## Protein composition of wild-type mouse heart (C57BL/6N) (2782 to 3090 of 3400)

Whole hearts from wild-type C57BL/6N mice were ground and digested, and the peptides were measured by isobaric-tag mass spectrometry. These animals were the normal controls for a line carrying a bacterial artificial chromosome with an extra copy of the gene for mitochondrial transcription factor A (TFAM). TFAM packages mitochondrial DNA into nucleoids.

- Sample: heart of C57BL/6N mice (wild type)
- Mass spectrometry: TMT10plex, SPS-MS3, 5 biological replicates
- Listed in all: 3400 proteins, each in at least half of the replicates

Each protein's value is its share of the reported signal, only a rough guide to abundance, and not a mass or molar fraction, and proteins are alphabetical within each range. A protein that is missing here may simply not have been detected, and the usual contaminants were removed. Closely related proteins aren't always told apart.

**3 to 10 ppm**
Protein C19orf12 homolog (1600014C10Rik) [Q8WUR0]; Synaptic plasticity regulator PANTS (2510002D24Rik) [Q3U595]; RIKEN cDNA 2700097O09 gene (2700097O09Rik) [Q6PGK3]; ATP-binding cassette sub-family B member 6 (Abcb6) [Q9DC29]; Phosphatidylserine lipase ABHD16A (Abhd16a) [Q9Z1Q2]; Actin-binding Rho-activating protein (Abra) [Q8BUZ1]; Acyl-coenzyme A thioesterase 1 (Acot1) [O55137]; ADAMTS-like protein 4 (Adamtsl4) [Q80T21]; Adenylate cyclase type 6 (Adcy6) [Q01341]; Protein argonaute-3 (Ago3) [Q8CJF9]; A-kinase anchor protein 7 isoform gamma (Akap7) [Q7TN79]; AKT-interacting protein (Aktip) [Q64362]; Protein AMBP (Ambp) [Q07456]; Arf-GAP with Rho-GAP domain, ANK repeat and PH domain-containing protein 3 (Arap3) [Q8R5G7]; Arfaptin-2 (Arfip2) [Q8K221]; Rho GTPase-activating protein 23 (Arhgap23) [Q69ZH9]; Rho GTPase-activating protein 26 (Arhgap26) [Q6ZQ82]; Rho guanine nucleotide exchange factor 10-like protein (Arhgef10l) [A2AWP8]; Rho guanine nucleotide exchange factor 15 (Arhgef15) [Q5FWH6].
E3 ubiquitin-protein ligase ARIH2 (Arih2) [Q9Z1K6]; ADP-ribosylation factor-like protein 2 (Arl2) [Q9D0J4]; Armadillo repeat-containing protein 8 (Armc8) [Q9DBR3]; Arf-GAP with SH3 domain, ANK repeat and PH domain-containing protein 2 (Asap2) [Q7SIG6]; Sodium/potassium-transporting ATPase subunit beta-3 (Atp1b3) [P97370]; ATP synthase subunit C lysine N-methyltransferase (Atpsckmt) [Q9D1Z3]; Galactosylgalactosylxylosylprotein 3-beta-glucuronosyltransferase 3 (B3gat3) [P58158]; BRISC and BRCA1-A complex member 1 (Babam1) [Q3UI43]; Breast cancer anti-estrogen resistance protein 1 (Bcar1) [Q61140]; Bcl-2-like protein 1 (Bcl2l1) [Q64373]; Breakpoint cluster region protein (Bcr) [Q6PAJ1]; Biogenesis of lysosome-related organelles complex 1 subunit 3 (Bloc1s3) [Q5U5M8]; Bone morphogenetic protein receptor type-2 (Bmpr2) [O35607]; Vesicle transport protein SEC20 (Bnip1) [Q6QD59]; Protein aurora borealis (Bora) [Q8BS90]; BLOC-1-related complex subunit 5 (Borcs5) [Q9D920]; BLOC-1-related complex subunit 8 (Borcs8) [Q9D6Y4]; Golgi-resident adenosine 3',5'-bisphosphate 3'-phosphatase (Bpnt2) [Q80V26]; Butyrophilin-like protein 9 (Btnl9) [Q8BJE2].
Complement C1q subcomponent subunit B (C1qb) [P14106]; C2 domain-containing protein 5 (C2cd5) [Q7TPS5]; Caspase-2 (Casp2) [P29594]; Coiled-coil domain-containing protein 186 (Ccdc186) [Q8C9S4]; Coiled-coil domain containing 28A (Ccdc28a) [Q3UFK1]; Coiled-coil domain-containing protein 43 (Ccdc43) [Q9CR29]; Coiled-coil domain-containing protein 85C (Ccdc85c) [E9Q6B2]; Coiled-coil domain-containing protein 91 (Ccdc91) [Q9D8L5]; Cerebellar degeneration-related protein 2-like (Cdr2l) [A2A6T1]; Centrosomal protein of 131 kDa (Cep131) [Q62036]; Centrosomal protein of 152 kDa (Cep152) [A2AUM9]; Centrosomal protein of 85 kDa (Cep85) [Q8BMK0]; Ceramide transfer protein (Cert1) [Q9EQG9]; Centrin-3 (Cetn3) [O35648]; Complement factor H-related 2 (Cfhr2) [Q4LDF6]; Mitochondrial intermembrane space import and assembly protein 40 (Chchd4) [Q8VEA4]; Cholesin (Chlsn) [Q9CXL3]; Tetranectin (Clec3b) [P43025]; Cytochrome c oxidase assembly factor 4 homolog, mitochondrial (COA4) [Q8BT51].
Cytochrome c oxidase assembly factor 5 (Coa5) [Q99M07]; Conserved oligomeric Golgi complex subunit 2 (Cog2) [Q921L5]; Conserved oligomeric Golgi complex subunit 7 (Cog7) [Q3UM29]; COMM domain-containing protein 7 (Commd7) [Q8BG94]; Ubiquinone biosynthesis protein COQ4 homolog, mitochondrial (Coq4) [Q8BGB8]; Atypical kinase COQ8B, mitochondrial (Coq8b) [Q566J8]; Cytoplasmic polyadenylation element-binding protein 4 (Cpeb4) [Q7TN98]; Carboxypeptidase N catalytic chain (Cpn1) [Q9JJN5]; Dihydropyrimidinase-related protein 1 (Crmp1) [P97427]; C-terminal-binding protein 2 (Ctbp2) [P56546]; Cathepsin F (Ctsf) [Q9R013]; Coxsackievirus and adenovirus receptor homolog (Cxadr) [P97792]; UPF0462 protein C4orf33 homolog (D3Ertd751e) [Q8BGN2]; Death-associated protein 1 (Dap) [Q91XC8]; Dopamine beta-hydroxylase (Dbh) [Q64237]; DDB1- and CUL4-associated factor 8 (Dcaf8) [Q8N7N5]; Dynactin subunit 5 (Dctn5) [Q9QZB9]; DET1- and DDB1-associated protein 1 (Dda1) [Q9D9Z5]; Probable ATP-dependent RNA helicase DDX28 (Ddx28) [Q9CWT6].
ATP-dependent RNA helicase DDX3Y (Ddx3y) [Q62095]; ATP-dependent RNA helicase DDX50 (Ddx50) [Q99MJ9]; DENN domain-containing protein 1A (Dennd1a) [Q8K382]; DENN domain-containing protein 1B (Dennd1b) [Q3U1T9]; Diacylglycerol O-acyltransferase 2 (Dgat2) [Q9DCV3]; Deoxyhypusine synthase (Dhps) [Q3TXU5]; DnaJ homolog subfamily B member 2 (Dnajb2) [Q9QYI5]; Dipeptidyl peptidase 9 (Dpp9) [Q8BVG4]; Dermatopontin (Dpt) [Q9QZZ6]; Dihydropyrimidinase-related protein 4 (Dpysl4) [O35098]; EGF-containing fibulin-like extracellular matrix protein 1 (Efemp1) [Q8BPB5]; Ephrin-B3 (Efnb3) [O35393]; Epidermal growth factor-like protein 7 (Egfl7) [Q9QXT5]; Elongator complex protein 3 (Elp3) [Q9CZX0]; ER membrane protein complex subunit 3 (Emc3) [Q99KI3]; Epsin-3 (Epn3) [Q91W69]; GTPase Era, mitochondrial (Eral1) [Q9CZU4]; Endoplasmic reticulum lectin 1 (Erlec1) [Q8VEH8]; Coagulation factor XIII B chain (F13b) [Q07968].
F-box only protein 7 (Fbxo7) [Q3U7U3]; Tyrosine-protein kinase Fer (Fer) [P70451]; FYVE, RhoGEF and PH domain-containing protein 5 (Fgd5) [Q80UZ0]; Bis(5'-adenosyl)-triphosphatase (Fhit) [O89106]; Fibronectin type III domain-containing protein 1 (Fndc1) [E9Q043]; Forkhead box protein O3 (Foxo3) [Q9WVH4]; Protein furry homolog (Fry) [E9Q8I9]; Alpha-ketoglutarate-dependent dioxygenase FTO (Fto) [Q8BGW1]; ADP-ribosylation factor-binding protein GGA3 (Gga3) [Q8BMI3]; G kinase-anchoring protein 1 (Gkap1) [Q9JMB0]; Guanine nucleotide-binding protein G(I)/G(S)/G(T) subunit beta-3 (Gnb3) [Q61011]; Guanine nucleotide-binding protein subunit beta-5 (Gnb5) [P62881]; Growth factor receptor-bound protein 10 (Grb10) [Q60760]; Histone deacetylase 5 (Hdac5) [Q9Z2V6]; HECT domain E3 ubiquitin protein ligase 4 (Hectd4) [E9Q2E4]; HIG1 domain family member 1A, mitochondrial (Higd1a) [Q9JLR9]; HIRA-interacting protein 3 (Hirip3) [Q8BLH7]; Intraflagellar transport-associated protein (Iftap) [Q9CQI4]; Immunoglobulin superfamily member 8 (Igsf8) [Q8R366].
Phosphatidylinositol 4,5-bisphosphate 5-phosphatase A (Inpp5j) [P59644]; Isochorismatase domain-containing protein 2B (Isoc2b) [Q9DCC7]; Integrin beta-1-binding protein 2 (Itgb1bp2) [Q9R000]; Integral membrane protein 2C (Itm2c) [Q91VK4]; Protein jagunal homolog 1 (Jagn1) [Q5XKN4]; Junction-mediating and -regulatory protein (Jmy) [Q9QXM1]; Junctophilin-1 (Jph1) [Q9ET80]; ATP-sensitive inward rectifier potassium channel 11 (Kcnj11) [Q61743]; Kinesin-like protein KIF16B (Kif16b) [B1AVY7]; N-lysine methyltransferase KMT5A (Kmt5a) [Q2YDW7]; Protein KTI12 homolog (Kti12) [Q9D1R2]; LanC-like protein 2 (Lancl2) [Q9JJK2]; La ribonucleoprotein 1B (Larp1b) [Q3TQS1]; Phosphatidylcholine-sterol acyltransferase (Lcat) [P16301]; LEM domain-containing protein 2 (Lemd2) [Q6DVA0]; Leukocyte receptor cluster member 1 homolog (Leng1) [Q9DB98]; Galectin-8 (Lgals8) [Q9JL15]; LIM and senescent cell antigen-like-containing domain protein 2 (Lims2) [Q91XD2]; Lipoyl amidotransferase LIPT1, mitochondrial (Lipt1) [Q8VCM4].
Lethal(2) giant larvae protein homolog 1 (Llgl1) [Q80Y17]; Lipase maturation factor 1 (Lmf1) [Q3U3R4]; Endoplasmic reticulum junction formation protein lunapark (Lnpk) [Q7TQ95]; Ligand of Numb protein X 2 (Lnx2) [Q91XL2]; Lysyl oxidase homolog 2 (Loxl2) [P58022]; E3 ubiquitin-protein ligase LRSAM1 (Lrsam1) [Q80ZI6]; Protein LSM14 homolog B (Lsm14b) [Q8CGC4]; U6 snRNA-associated Sm-like protein LSm5 (Lsm5) [P62322]; Lymphocyte antigen 6C2 (Ly6c2/Ly6c1) [P0CW03]; Melanoma-associated antigen D1 (Maged2) [Q9ER67]; Microtubule-associated protein 2 (Map2) [P20357]; Mitogen-activated protein kinase kinase kinase 7 (Map3k7) [Q62073]; Microtubule-associated protein 6 (Map6) [Q7TSJ2]; Mitogen-activated protein kinase 8 (Mapk8) [Q91Y86]; Mini-chromosome maintenance complex-binding protein (Mcmbp) [Q8R3C0]; Male-enhanced antigen 1 (Mea1) [Q64327]; 12S rRNA N(4)-cytidine methyltransferase METTL15 (Mettl15) [Q9DCL4]; rRNA N(6)-adenosine-methyltransferase METTL5 (Mettl5) [Q8K1A0]; Mitofusin-2 (Mfn2) [Q80U63].
Mitochondrial genome maintenance exonuclease 1 (Mgme1) [Q9CXC3]; Matrix Gla protein (Mgp) [P19788]; E3 ubiquitin-protein ligase MGRN1 (Mgrn1) [Q9D074]; Calcium uptake protein 2, mitochondrial (Micu2) [Q8CD10]; ATPase MORC2A (Morc2a) [Q69ZX6]; rRNA methyltransferase 2, mitochondrial (Mrm2) [Q9CPY0]; Large ribosomal subunit protein bL20m (Mrpl20) [Q9CQL4]; Small ribosomal subunit protein uS17m (Mrps17) [Q9CQE3]; Small ribosomal subunit protein bS21m (Mrps21) [P58059]; Myocardin-related transcription factor B (Mrtfb) [P59759]; Mitochondrial fission regulator 1 (Mtfr1) [Q99MB2]; Mitochondrial ribosome-associated GTPase 2 (Mtg2) [A2AFK4]; Mitochondrial translation release factor in rescue (Mtrfr) [Q80VP5]; Multivesicular body subunit 12A (Mvb12a) [Q78HU3]; Mevalonate kinase (Mvk) [Q9R008]; Myocilin (Myoc) [O70624]; Alpha/beta-tubulin-N-acetyltransferase 9 (Nat9) [Q3UG98]; Negative regulator of P-body association (Nbdy) [A0A0N4SUI7]; Neurobeachin (Nbea) [Q9EPN1].
Nuclear distribution protein nudE-like 1 (Ndel1) [Q9ERR1]; Protein NEDD1 (Nedd1) [P33215]; Merlin (Nf2) [P46662]; Nicotinamide/nicotinic acid mononucleotide adenylyltransferase 1 (Nmnat1) [Q9EPA7]; Nitric oxide synthase 3 (Nos3) [P70313]; 5-cytosine rRNA methyltransferase NSUN4 (Nsun4) [Q9CZ57]; 5'(3')-deoxyribonucleotidase, mitochondrial (Nt5m) [Q8VCE6]; Netrin-1 (Ntn1) [O09118]; Oxysterol-binding protein-related protein 8 (Osbpl8) [B9EJ86]; tRNA N6-adenosine threonylcarbamoyltransferase, mitochondrial (Osgepl1) [Q6PEB4]; Osteopetrosis-associated transmembrane protein 1 (Ostm1) [Q8BGT0]; Paladin (Pald1) [P70261]; Paralemmin-1 (Palm) [Q9Z0P4]; Protein mono-ADP-ribosyltransferase PARP12 (Parp12) [Q8BZ20]; cGMP-dependent 3',5'-cyclic phosphodiesterase (Pde2a) [Q922S4]; 3',5'-cyclic-AMP phosphodiesterase 4A (Pde4a) [O89084]; Peptide deformylase, mitochondrial (Pdf) [S4R2K0]; CDP-diacylglycerol--glycerol-3-phosphate 3-phosphatidyltransferase, mitochondrial (Pgs1) [Q8BHF7]; Phosphatase and actin regulator (Phactr2) [F7D4H5].
Pleckstrin homology-like domain family A member 3 (Phlda3) [Q9WV95]; Phosphatidylinositol 4-kinase alpha (Pi4ka) [E9Q3L2]; Cytoplasmic phosphatidylinositol transfer protein 1 (Pitpnc1) [Q8K4R4]; E3 ubiquitin-protein ligase Praja-1 (Pja1) [O55176]; E3 ubiquitin-protein ligase Praja-2 (Pja2) [Q80U04]; Pleckstrin homology domain-containing family M member 2 (Plekhm2) [Q80TQ5]; Inactive phospholipid phosphatase 7 (Plpp7) [Q91WB2]; Phospholipid transfer protein (Pltp) [P55065]; Probable thioesterase PNKD (Pnkd) [Q69ZP3]; DNA polymerase epsilon subunit 3 (Pole3) [Q9JKP7]; DNA-directed RNA polymerase II subunit RPB11 (Polr2j) [O08740]; Protein phosphatase 1J (Ppm1j) [Q149T7]; Protein phosphatase 1M (Ppm1m) [Q8BU27]; Apoptosis-stimulating of p53 protein 1 (Ppp1r13b) [Q62415]; Protein phosphatase 1, regulatory subunit 9A (Ppp1r9a) [H3BKQ7]; Serine/threonine-protein phosphatase 2A 56 kDa regulatory subunit gamma isoform (Ppp2r5c) [Q60996]; Serine/threonine-protein phosphatase 2B catalytic subunit beta isoform (Ppp3cb) [P48453]; Prickle-like protein 1 (Prickle1) [Q3U5C7]; Proteasome assembly chaperone 2 (Psmg2) [Q9EST4].
Pentatricopeptide repeat-containing protein 1, mitochondrial (Ptcd1) [Q8C2E4]; Phosphatidylglycerophosphatase and protein-tyrosine phosphatase 1 (Ptpmt1) [Q66GT5]; Receptor-type tyrosine-protein phosphatase mu (Ptprm) [P28828]; UPF0488 protein C8orf33 homolog (Q3U6N9); Protein C3orf33 homolog (Q8BN57); Ras-related protein Rab-12 (Rab12) [P35283]; Ras-related protein Rab-5A (Rab5a) [Q9CQD1]; Ral GTPase-activating protein subunit alpha-2 (Ralgapa2) [A3KGS3]; Ran-binding protein 9 (Ranbp9) [P69566]; Rap guanine nucleotide exchange factor 2 (Rapgef2) [Q8CHG7]; RNA binding protein fox-1 homolog 2 (Rbfox2) [Q8BP71]; RNA-binding protein 24 (Rbm24) [D3Z4I3]; E3 ubiquitin-protein ligase RBX1 (Rbx1) [P62878]; Calcipressin-1 (Rcan1) [Q9JHG6]; GTP-binding protein REM 1 (Rem1) [O35929]; Resistin (Retn) [Q99P87]; Riboflavin kinase (Rfk) [Q8CFV9]; Regulator of G-protein signaling 6 (Rgs6) [Q9Z2H2]; Rho-related GTP-binding protein RhoB (Rhob) [P62746].
E3 ubiquitin-protein ligase RNF14 (Rnf14) [Q9JI90]; E3 ubiquitin-protein ligase RNF146 (Rnf146) [Q9CZW6]; E3 ubiquitin-protein ligase RNF25 (Rnf25) [Q9QZR0]; RNA-binding protein Ro60 (RO60) [O08848]; Roundabout homolog 4 (Robo4) [Q8C310]; RNA polymerase II-associated protein 1 (Rpap1) [Q80TE0]; Hydroxyacyl-thioester dehydratase type 2 (Rpp14) [J3QMX0]; Regulatory-associated protein of mTOR (Rptor) [Q8K4Q0]; Ras-related GTP-binding protein C (Rragc/Rragd) [Q99K70]; Serum amyloid A-1 protein (Saa1) [P05366]; Histone deacetylase complex subunit SAP30L (Sap30l) [Q5SQF8]; S phase cyclin A-associated protein in the ER (Scaper) [F8VQ70]; Secretogranin-2 (Scg2) [Q03517]; Translocation protein SEC63 homolog (Sec63) [Q8VHE0]; Protein sel-1 homolog 1 (Sel1l) [Q9Z2G6]; Selenoprotein F (Selenof) [Q9ERR7]; Selenoprotein P (Selenop) [P70274]; Sentrin-specific protease 8 (Senp8) [Q9D2Z4]; SAGA-associated factor 29 (Sgf29) [Q9DA08].
SH2B adapter protein 1 (Sh2b1) [Q91ZM2]; SH3 domain-binding glutamic acid-rich-like protein 2 (Sh3bgrl2) [Q8BG73]; E3 ubiquitin-protein ligase SH3RF2 (Sh3rf2) [Q8BZT2]; SH2 domain-containing adapter protein B (Shb) [Q6PD21]; Serine/threonine-protein kinase SIK3 (Sik3) [Q6P4S6]; SLAIN motif-containing protein 1 (Slain1) [Q68FF7]; Solute carrier family 2, facilitated glucose transporter member 1 (Slc2a1) [P17809]; Anion exchange protein 3 (Slc4a3) [P16283]; Small integral membrane protein 8 (Smim8) [Q9CQQ0]; Spondin-1 (Spon1) [Q8VCC9]; Signal-transducing adaptor protein 2 (Stap2) [Q8R0L1]; Metalloreductase STEAP3 (Steap3) [Q8CI59]; Syntaxin-6 (Stx6) [Q9JKK1]; Small ubiquitin-related modifier 1 (Sumo1) [P63166]; DNA repair protein SWI5 homolog (Swi5) [Q8K3D3]; TGF-beta-activated kinase 1 and MAP3K7-binding protein 1 (Tab1) [Q8CF89]; TGF-beta-activated kinase 1 and MAP3K7-binding protein 2 (Tab2) [Q99K90]; TBC1 domain family member 9B (Tbc1d9b) [Q5SVR0]; T-box transcription factor TBX20 (Tbx20) [Q9ES03].
Transcription factor 12 (Tcf12) [Q61286]; T-complex protein 11-like protein 2 (Tcp11l2) [Q8K1H7]; Testis development-related protein (Tdrp) [Q8C5P7]; Tectonin beta-propeller repeat-containing protein 1 (Tecpr1) [Q80VP0]; Trans-2,3-enoyl-CoA reductase-like (Tecrl) [Q8BFZ1]; Dimethyladenosine transferase 1, mitochondrial (Tfb1m) [Q8JZM0]; TLE family member 5 (Tle5) [P63002]; Transmembrane and coiled coil domains 1 (Tmcc1) [A0A0N4SWB9]; Transmembrane protein 205 (Tmem205) [Q91XE8]; Novel acetylcholine receptor chaperone (Tmem35a) [Q9D328]; Serine/threonine-protein kinase TNNI3K (Tnni3k) [Q5GIG6]; Transportin-1 (Tnpo1) [Q8BFY9]; Tumor protein D53 (Tpd52l1) [O54818]; Trafficking protein particle complex subunit 3 (Trappc3) [O55013]; Triple functional domain protein (Trio) [Q0KL02]; Tuberin (Tsc2) [Q61037]; Tetratricopeptide repeat protein 4 (Ttc4) [Q8R3H9]; Tubulin beta-6 chain (Tubb6) [Q922F4]; Ubiquitin-ribosomal protein eL40 fusion protein (Uba52/Ubb/Ubc) [P62984].
Ubiquitin-conjugating enzyme E2 A (Ube2a) [Q9Z255]; Ubiquitin-conjugating enzyme E2 R2 (Ube2r2) [Q6ZWZ2]; Ubiquitin-conjugating enzyme E2 Z (Ube2z) [Q3UE37]; Putative mitochondrial transporter UCP3 (Ucp3) [P56501]; Serine/threonine-protein kinase ULK1 (Ulk1) [O70405]; Ubiquinol-cytochrome c reductase complex assembly factor 6 (Uqcc6) [Q8BTC1]; Vesicle transport protein USE1 (Use1) [Q9CQ56]; Harmonin-binding protein USHBP1 (Ushbp1) [Q8R370]; ubiquitinyl hydrolase 1 (Usp28) [A0A1L1SUC4]; rRNA-processing protein UTP23 homolog (Utp23) [Q9CX11]; Valine--tRNA ligase, mitochondrial (Vars2) [Q3U2A8]; Vinculin/alpha-catenin family member 1 (Vinac1) [A2AP89]; Vacuolar protein sorting-associated protein 33A (Vps33a) [Q9D2N9]; WD repeat-containing protein 20 (Wdr20) [Q3UWE6]; WD repeat-containing protein 26 (Wdr26) [Q8C6G8]; WD repeat, SAM and U-box domain-containing protein 1 (Wdsub1) [Q9D0I6]; Protein WWC2 (Wwc2) [Q6NXJ0]; WW domain-containing oxidoreductase (Wwox) [Q91WL8]; Xaa-Pro aminopeptidase 3 (Xpnpep3) [B7ZMP1].
Synaptobrevin homolog YKT6 (Ykt6) [Q9CQW1]; Ubiquitin thioesterase OTU1 (Yod1) [Q8CB27]; 3'-5' RNA helicase YTHDC2 (Ythdc2) [B2RR83]; AN1-type zinc finger protein 1 (Zfand1) [Q8BFR6]; Zinc finger MYM-type protein 4 (Zmym4) [A2A791].